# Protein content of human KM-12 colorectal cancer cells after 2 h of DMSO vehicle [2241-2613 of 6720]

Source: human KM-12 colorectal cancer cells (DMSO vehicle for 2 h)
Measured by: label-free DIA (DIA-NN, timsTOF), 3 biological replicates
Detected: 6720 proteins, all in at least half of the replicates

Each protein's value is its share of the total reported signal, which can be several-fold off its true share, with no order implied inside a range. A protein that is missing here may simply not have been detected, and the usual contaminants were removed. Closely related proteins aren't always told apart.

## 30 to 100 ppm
AARS1 (Alanine--tRNA ligase, cytoplasmic); ABCB7 (Iron-sulfur clusters transporter ABCB7, mitochondrial); ABHD14B (Putative protein-lysine deacylase ABHD14B); ACAD11 (Acyl-CoA dehydrogenase family member 11); ACTN1 (Alpha-actinin-1); ADH5 (Alcohol dehydrogenase class-3); ADI1 (Acireductone dioxygenase); ADISSP (Adipose-secreted signaling protein); ADRM1 (Proteasomal ubiquitin receptor ADRM1); ADSS2 (Adenylosuccinate synthetase isozyme 2); AGK (Acylglycerol kinase, mitochondrial).
AGO1 (Protein argonaute-1); ALDH7A1 (Alpha-aminoadipic semialdehyde dehydrogenase); ALDH9A1 (4-trimethylaminobutyraldehyde dehydrogenase); ALMS1 (Centrosome-associated protein ALMS1); ANAPC4 (Anaphase-promoting complex subunit 4); ANK3 (Ankyrin-3); APOOL (MICOS complex subunit MIC27); ARHGAP17 (Rho GTPase-activating protein 17); ARL6IP4 (ADP-ribosylation factor-like protein 6-interacting protein 4); ARMC8 (Armadillo repeat-containing protein 8); ARPC1A (Actin-related protein 2/3 complex subunit 1A).
ASCC2 (Activating signal cointegrator 1 complex subunit 2); ATP5F1E/ATP5F1EP2 (ATP synthase F(1) complex subunit epsilon, mitochondrial); ATP6V0A2 (V-type proton ATPase 116 kDa subunit a 2); AUP1 (Lipid droplet-regulating VLDL assembly factor AUP1); B3GNT3 (N-acetyllactosaminide beta-1,3-N-acetylglucosaminyltransferase 3); B4GALT1 (Beta-1,4-galactosyltransferase 1); BAZ2A (Bromodomain adjacent to zinc finger domain protein 2A); BCKDHA (2-oxoisovalerate dehydrogenase subunit alpha, mitochondrial); BCKDHB (2-oxoisovalerate dehydrogenase subunit beta, mitochondrial); BCS1L (Mitochondrial chaperone BCS1); BEND3 (BEN domain-containing protein 3).
BLTP3B (Bridge-like lipid transfer protein family member 3B); BRD1 (Bromodomain-containing protein 1); BTF3L4 (Transcription factor BTF3 homolog 4); C1orf122 (Uncharacterized protein C1orf122); C2CD5 (C2 domain-containing protein 5); CAMK2G (Calcium/calmodulin-dependent protein kinase type II subunit gamma); CAMSAP3 (Calmodulin-regulated spectrin-associated protein 3); CAT (Catalase); CCDC59 (Thyroid transcription factor 1-associated protein 26); CDC23 (Cell division cycle protein 23 homolog); CDIPT (CDP-diacylglycerol--inositol 3-phosphatidyltransferase).
CDK7 (Cyclin-dependent kinase 7); CEP131 (Centrosomal protein of 131 kDa); CHAMP1 (Chromosome alignment-maintaining phosphoprotein 1); CHCHD1 (Small ribosomal subunit protein mS37); CHMP4B (Charged multivesicular body protein 4b); CHP1 (Calcineurin B homologous protein 1); CISD1 (CDGSH iron-sulfur domain-containing protein 1); CLASP1 (CLIP-associating protein 1); CLASP2 (CLIP-associating protein 2); CLPTM1 (Putative lipid scramblase CLPTM1); CMSS1 (Protein CMSS1).
CNNM4 (Metal transporter CNNM4); CNOT10 (CCR4-NOT transcription complex subunit 10); CNOT11 (CCR4-NOT transcription complex subunit 11); CNOT6 (CCR4-NOT transcription complex subunit 6); COG4 (Conserved oligomeric Golgi complex subunit 4); COG7 (Conserved oligomeric Golgi complex subunit 7); COPS3 (COP9 signalosome complex subunit 3); COTL1 (Coactosin-like protein); CPSF4 (Cleavage and polyadenylation specificity factor subunit 4); CSNK2A2 (Casein kinase II subunit alpha'); CWC27 (Spliceosome-associated protein CWC27 homolog).
CXADR (Coxsackievirus and adenovirus receptor); DBN1 (Drebrin); DBT (Lipoamide acyltransferase component of branched-chain alpha-keto acid dehydrogenase complex, mitochondrial); DCAF1 (DDB1- and CUL4-associated factor 1); DCAF16 (DDB1- and CUL4-associated factor 16); DCTN3 (Dynactin subunit 3); DDX55 (ATP-dependent RNA helicase DDX55); DERA (Deoxyribose-phosphate aldolase); DHCR24 (Delta(24)-sterol reductase); DHX57 (Putative ATP-dependent RNA helicase DHX57); DMAP1 (DNA methyltransferase 1-associated protein 1).
DNAAF5 (Dynein axonemal assembly factor 5); DNAJB11 (DnaJ homolog subfamily B member 11); DNAJC1 (DnaJ homolog subfamily C member 1); DNAJC19 (Mitochondrial import inner membrane translocase subunit TIM14); DNAJC7 (DnaJ homolog subfamily C member 7); DNAJC9 (DnaJ homolog subfamily C member 9); DOCK6 (Dedicator of cytokinesis protein 6); DPF2 (Zinc finger protein ubi-d4); DSC2 (Desmocollin-2); DTYMK (Thymidylate kinase); EEFSEC (Selenocysteine-specific elongation factor).
EEPD1 (Endonuclease/exonuclease/phosphatase family domain-containing protein 1); EGFR (Epidermal growth factor receptor); EIF2AK4 (eIF-2-alpha kinase GCN2); EIF2B4 (Translation initiation factor eIF2B subunit delta); ELP1 (Elongator complex protein 1); EP300 (Histone acetyltransferase p300); EPPK1 (Epiplakin); ERBIN (Erbin); ERCC2 (General transcription and DNA repair factor IIH helicase subunit XPD); ERCC3 (General transcription and DNA repair factor IIH helicase/translocase subunit XPB); ERMP1 (Endoplasmic reticulum metallopeptidase 1).
ESD (S-formylglutathione hydrolase); ESRRA (Steroid hormone receptor ERR1); ETV6 (Transcription factor ETV6); EXOC4 (Exocyst complex component 4); EXOC6 (Exocyst complex component 6); F11R (Junctional adhesion molecule A); FAM50A (Protein FAM50A); FAM83H (Protein FAM83H); FAM91A1 (Protein FAM91A1); FAR1 (Fatty acyl-CoA reductase 1); FBXO7 (F-box only protein 7).
FDPS (Farnesyl pyrophosphate synthase); FKBP15 (FK506-binding protein 15); FLOT1 (Flotillin-1); FOXK1 (Forkhead box protein K1); FUT8 (Alpha-(1,6)-fucosyltransferase); GAA (Lysosomal alpha-glucosidase); GALNT2 (Polypeptide N-acetylgalactosaminyltransferase 2); GALNT5 (Polypeptide N-acetylgalactosaminyltransferase 5); GALNT7 (N-acetylgalactosaminyltransferase 7); GAPVD1 (GTPase-activating protein and VPS9 domain-containing protein 1); GATA6 (Transcription factor GATA-6).
GATM (Glycine amidinotransferase, mitochondrial); GCLC (Glutamate--cysteine ligase catalytic subunit); GET4 (Golgi to ER traffic protein 4 homolog); GIPC1 (PDZ domain-containing protein GIPC1); GK (Glycerol kinase); GLO1 (Lactoylglutathione lyase); GPKOW (G-patch domain and KOW motifs-containing protein); GPX4 (Phospholipid hydroperoxide glutathione peroxidase GPX4); GSK3A (Glycogen synthase kinase-3 alpha); GSR (Glutathione reductase, mitochondrial); GTF3C5 (General transcription factor 3C polypeptide 5).
GTPBP1 (GTP-binding protein 1); GYS1 (Glycogen [starch] synthase, muscle); HAT1 (Histone acetyltransferase type B catalytic subunit); HDAC2 (Histone deacetylase 2); HGS (Hepatocyte growth factor-regulated tyrosine kinase substrate); HIRA (Protein HIRA); HKDC1 (Hexokinase HKDC1); HMGN2 (Non-histone chromosomal protein HMG-17); HMGN4 (High mobility group nucleosome-binding domain-containing protein 4); HMMR (Hyaluronan mediated motility receptor); ICMT (Protein-S-isoprenylcysteine O-methyltransferase).
IMPDH1 (Inosine-5'-monophosphate dehydrogenase 1); INTS1 (Integrator complex subunit 1); INTS5 (Integrator complex subunit 5); ISG20L2 (Interferon-stimulated 20 kDa exonuclease-like 2); ISY1 (Pre-mRNA-splicing factor ISY1 homolog); JPT1 (Jupiter microtubule associated homolog 1); KEAP1 (Kelch-like ECH-associated protein 1); KIAA1671 (Uncharacterized protein KIAA1671); KRT20 (Keratin, type I cytoskeletal 20); L1RE1 (LINE-1 retrotransposable element ORF1 protein); LAMB1 (Laminin subunit beta-1).
LAMTOR2 (Ragulator complex protein LAMTOR2); LIN7C (Protein lin-7 homolog C); LSM14A (Protein LSM14 homolog A); LUZP1 (Leucine zipper protein 1); MAD1L1 (Mitotic spindle assembly checkpoint protein MAD1); MAN2A1 (Alpha-mannosidase 2); MCCC1 (Methylcrotonoyl-CoA carboxylase subunit alpha, mitochondrial); MDC1 (Mediator of DNA damage checkpoint protein 1); ME1 (NADP-dependent malic enzyme); ME2 (NAD-dependent malic enzyme, mitochondrial); MED14 (Mediator of RNA polymerase II transcription subunit 14).
METAP2 (Methionine aminopeptidase 2); MFF (Mitochondrial fission factor); MGAT1 (Alpha-1,3-mannosyl-glycoprotein 2-beta-N-acetylglucosaminyltransferase); MGAT2 (Alpha-1,6-mannosyl-glycoprotein 2-beta-N-acetylglucosaminyltransferase); MIA3 (Transport and Golgi organization protein 1 homolog); MIDEAS (Mitotic deacetylase-associated SANT domain protein); MINK1 (Misshapen-like kinase 1); MNAT1 (CDK-activating kinase assembly factor MAT1); MOV10 (Helicase MOV-10); MPHOSPH8 (M-phase phosphoprotein 8); MRPL1 (Large ribosomal subunit protein uL1m).
MRPL21 (Large ribosomal subunit protein bL21m); MRPL45 (Large ribosomal subunit protein mL45); MRPS10 (Small ribosomal subunit protein uS10m); MRPS24 (Small ribosomal subunit protein uS3m); MRPS25 (Small ribosomal subunit protein mS25); MRPS26 (Small ribosomal subunit protein mS26); MRPS31 (Small ribosomal subunit protein mS31); MSH3 (DNA mismatch repair protein Msh3); MT-ATP8 (ATP synthase F(0) complex subunit 8); MTHFD2 (Bifunctional methylenetetrahydrofolate dehydrogenase/cyclohydrolase, mitochondrial); MTOR (Serine/threonine-protein kinase mTOR).
MTPAP (Poly(A) RNA polymerase, mitochondrial); MYO1E (Unconventional myosin-Ie); NAA50 (N-alpha-acetyltransferase 50); NARS2 (Asparaginyl-tRNA synthetase); NCAPD3 (Condensin-2 complex subunit D3); NCAPH (Condensin complex subunit 2); NDUFAF3 (NADH dehydrogenase [ubiquinone] 1 alpha subcomplex assembly factor 3); NDUFB8 (NADH dehydrogenase [ubiquinone] 1 beta subcomplex subunit 8, mitochondrial); NDUFC2 (NADH dehydrogenase [ubiquinone] 1 subunit C2); NDUFS4 (NADH dehydrogenase [ubiquinone] iron-sulfur protein 4, mitochondrial); NEBL (Nebulette).
NEDD8 (Ubiquitin-like protein NEDD8); NEMF (Ribosome quality control complex subunit NEMF); NFYB (Nuclear transcription factor Y subunit beta); NFYC (Nuclear transcription factor Y subunit gamma); NGDN (Neuroguidin); NHLRC2 (NHL repeat-containing protein 2); NKRF (NF-kappa-B-repressing factor); NMNAT1 (Nicotinamide/nicotinic acid mononucleotide adenylyltransferase 1); NOP53 (Ribosome biogenesis protein NOP53); NPLOC4 (Nuclear protein localization protein 4 homolog); NSDHL (Sterol-4-alpha-carboxylate 3-dehydrogenase, decarboxylating).
NSFL1C (NSFL1 cofactor p47); NT5DC1 (5'-nucleotidase domain-containing protein 1); NTHL1 (Endonuclease III-like protein 1); NTPCR (Cancer-related nucleoside-triphosphatase); NUCB1 (Nucleobindin-1); NUCB2 (Nucleobindin-2); NUDT16L1 (Tudor-interacting repair regulator protein); NUDT19 (Acyl-coenzyme A diphosphatase NUDT19); NUP153 (Nuclear pore complex protein Nup153); NUP50 (Nuclear pore complex protein Nup50); OCLN (Occludin).
OGFR (Opioid growth factor receptor); OPA1 (Dynamin-like GTPase OPA1, mitochondrial); ORC5 (Origin recognition complex subunit 5); OSBPL1A (Oxysterol-binding protein-related protein 1); OTUB1 (Ubiquitin thioesterase OTUB1); PAPSS2 (Bifunctional 3'-phosphoadenosine 5'-phosphosulfate synthase 2); PARP4 (Protein mono-ADP-ribosyltransferase PARP4); PCM1 (Pericentriolar material 1 protein); PCYOX1 (Prenylcysteine oxidase 1); PCYT1A (Choline-phosphate cytidylyltransferase A); PDCD6 (Programmed cell death protein 6).
PFDN6 (Prefoldin subunit 6); PHF23 (PHD finger protein 23); PHF8 (Histone lysine demethylase PHF8); PHLDA1 (Pleckstrin homology-like domain family A member 1); PIK3CA (Phosphatidylinositol 4,5-bisphosphate 3-kinase catalytic subunit alpha isoform); PKP4 (Plakophilin-4); PLCH1 (1-phosphatidylinositol 4,5-bisphosphate phosphodiesterase eta-1); PLPP2 (Phospholipid phosphatase 2); PLRG1 (Pleiotropic regulator 1); PMPCA (Mitochondrial-processing peptidase subunit alpha); PNPO (Pyridoxine-5'-phosphate oxidase).
POLA1 (DNA polymerase alpha catalytic subunit); POLD3 (DNA polymerase delta subunit 3); POLE (DNA polymerase epsilon catalytic subunit A); POLR2D (DNA-directed RNA polymerase II subunit RPB4); POLR2G (DNA-directed RNA polymerase II subunit RPB7); POLR3A (DNA-directed RNA polymerase III subunit RPC1); POLRMT (DNA-directed RNA polymerase, mitochondrial); PPAT (Amidophosphoribosyltransferase); PPFIA1 (Liprin-alpha-1); PPIL2 (RING-type E3 ubiquitin-protein ligase PPIL2); PPL (Periplakin).
PPP1R10 (Serine/threonine-protein phosphatase 1 regulatory subunit 10); PPP1R8 (Nuclear inhibitor of protein phosphatase 1); PPP2R5C (Serine/threonine-protein phosphatase 2A 56 kDa regulatory subunit gamma isoform); PPWD1 (Peptidylprolyl isomerase domain and WD repeat-containing protein 1); PRORP (Mitochondrial ribonuclease P catalytic subunit); PRPS2 (Ribose-phosphate pyrophosphokinase 2); PRRC2B (Protein PRRC2B); PSMD5 (26S proteasome non-ATPase regulatory subunit 5); PSMG1 (Proteasome assembly chaperone 1); PTPN11 (Tyrosine-protein phosphatase non-receptor type 11); PTRH1 (Peptidyl-tRNA hydrolase).
PTTG1/PTTG2 (Securin); PUM2 (Pumilio homolog 2); PYGM (Glycogen phosphorylase, muscle form); RAB1A (Ras-related protein Rab-1A); RAB25 (Ras-related protein Rab-25); RALGAPB (Ral GTPase-activating protein subunit beta); RBBP6 (E3 ubiquitin-protein ligase RBBP6); RBM12B (RNA-binding protein 12B); RBM19 (Probable RNA-binding protein 19); RBM22 (Pre-mRNA-splicing factor RBM22); RBM7 (RNA-binding protein 7).
RBMXL1 (RNA binding motif protein, X-linked-like-1); REEP5 (Receptor expression-enhancing protein 5); RHEB (GTP-binding protein Rheb); RHOF (Rho-related GTP-binding protein RhoF); RIOX1 (Ribosomal oxygenase 1); RMI1 (RecQ-mediated genome instability protein 1); RMND5A (E3 ubiquitin-protein transferase RMND5A); RNF40 (E3 ubiquitin-protein ligase BRE1B); RP9 (Retinitis pigmentosa 9 protein); RPAP3 (RNA polymerase II-associated protein 3); RPF1 (Ribosome production factor 1).
RPL26L1 (Ribosomal protein uL24-like); RPP38 (Ribonuclease P protein subunit p38); RPRD1A (Regulation of nuclear pre-mRNA domain-containing protein 1A); RTF1 (RNA polymerase-associated protein RTF1 homolog); SCYL1 (N-terminal kinase-like protein); SDC4 (Syndecan-4); SEH1L (Nucleoporin SEH1); SEPHS1 (Selenide, water dikinase 1); SEPTIN6 (Septin-6); SFSWAP (Splicing factor, suppressor of white-apricot homolog); SFXN2 (Sideroflexin-2).
SGTA (Small glutamine-rich tetratricopeptide repeat-containing protein alpha); SIN3A (Paired amphipathic helix protein Sin3a); SLC25A19 (Mitochondrial thiamine pyrophosphate carrier); SLC30A1 (Proton-coupled zinc antiporter SLC30A1); SLC30A9 (Proton-coupled zinc antiporter SLC30A9, mitochondrial); SLC7A5 (Large neutral amino acids transporter small subunit 1); SLTM (SAFB-like transcription modulator); SMARCA2 (SWI/SNF-related matrix-associated actin-dependent regulator of chromatin subfamily A member 2); SMARCAD1 (SWI/SNF-related matrix-associated actin-dependent regulator of chromatin subfamily A containing DEAD/H box 1); SMARCD2 (SWI/SNF-related matrix-associated actin-dependent regulator of chromatin subfamily D member 2); SMARCE1 (SWI/SNF-related matrix-associated actin-dependent regulator of chromatin subfamily E member 1).
SMC6 (Structural maintenance of chromosomes protein 6); SMDT1 (Essential MCU regulator, mitochondrial); SMS (Spermine synthase); SNAPIN (SNARE-associated protein Snapin); SORBS1 (Sorbin and SH3 domain-containing protein 1); SPOUT1 (28S rRNA (uridine-N(3))-methyltransferase); SPTLC1 (Serine palmitoyltransferase 1); ST3GAL4 (CMP-N-acetylneuraminate-beta-galactosamide-alpha-2,3-sialyltransferase 4); STAT1 (Signal transducer and activator of transcription 1-alpha/beta); STK26 (Serine/threonine-protein kinase 26); STK39 (STE20/SPS1-related proline-alanine-rich protein kinase).
STOM (Stomatin); STX12 (Syntaxin-12); STX5 (Syntaxin-5); STXBP1 (Syntaxin-binding protein 1); SUCLG2 (Succinate--CoA ligase [GDP-forming] subunit beta, mitochondrial); SUDS3 (Sin3 histone deacetylase corepressor complex component SDS3); SUMO1 (Small ubiquitin-related modifier 1); TACC3 (Transforming acidic coiled-coil-containing protein 3); TAF7 (Transcription initiation factor TFIID subunit 7); TAMM41 (Phosphatidate cytidylyltransferase, mitochondrial); TAOK2 (Serine/threonine-protein kinase TAO2).
TASOR2 (Protein TASOR 2); TAX1BP1 (Tax1-binding protein 1); TBCA (Tubulin-specific chaperone A); TFB2M (Dimethyladenosine transferase 2, mitochondrial); THOC7 (THO complex subunit 7); TIA1 (Cytotoxic granule associated RNA binding protein TIA1); TIMELESS (Protein timeless homolog); TMED1 (Transmembrane emp24 domain-containing protein 1); TMEM205 (Transmembrane protein 205); TMEM43 (Transmembrane protein 43); TMEM45B (Transmembrane protein 45B).
TMEM97 (Sigma intracellular receptor 2); TMX1 (Thioredoxin-related transmembrane protein 1); TNKS1BP1 (182 kDa tankyrase-1-binding protein); TOLLIP (Toll-interacting protein); TRIM33 (E3 ubiquitin-protein ligase TRIM33); TRIP4 (Activating signal cointegrator 1); TRMT1L (tRNA (guanine(27)-N(2))-dimethyltransferase); TRMT2A (tRNA (uracil-5-)-methyltransferase homolog A); TSG101 (Tumor susceptibility gene 101 protein); UACA (Uveal autoantigen with coiled-coil domains and ankyrin repeats); UBA6 (Ubiquitin-like modifier-activating enzyme 6).
UBE2C (Ubiquitin-conjugating enzyme E2 C); UBE2E1 (Ubiquitin-conjugating enzyme E2 E1); UBE2M (NEDD8-conjugating enzyme Ubc12); UBQLN1 (Ubiquilin-1); UBR5 (E3 ubiquitin-protein ligase UBR5); UBR7 (Putative E3 ubiquitin-protein ligase UBR7); USP48 (Ubiquitin carboxyl-terminal hydrolase 48); UTP11 (Probable U3 small nucleolar RNA-associated protein 11); VPS16 (Vacuolar protein sorting-associated protein 16 homolog); VPS51 (Vacuolar protein sorting-associated protein 51 homolog); VTA1 (Vacuolar protein sorting-associated protein VTA1 homolog).
WAPL (Wings apart-like protein homolog); WARS1 (Tryptophan--tRNA ligase, cytoplasmic); WDR11 (WD repeat-containing protein 11); WRNIP1 (ATPase WRNIP1); XPO7 (Exportin-7); ZC3H4 (Zinc finger CCCH domain-containing protein 4); ZC3HC1 (Zinc finger C3HC-type protein 1); ZNF622 (Cytoplasmic 60S subunit biogenesis factor ZNF622); ZNF768 (Zinc finger protein 768); ZW10 (Centromere/kinetochore protein zw10 homolog).